# Drosophila melanogaster nudE, NudE, isoform B

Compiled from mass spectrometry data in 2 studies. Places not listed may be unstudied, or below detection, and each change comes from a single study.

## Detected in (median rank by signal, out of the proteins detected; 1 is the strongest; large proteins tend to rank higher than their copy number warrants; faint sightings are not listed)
- prepupa [#1800 of 6900 (1 study)]
- larva [#1600 of 5000 (1 study)]
- testis [#3500 of 5700 (1 study)]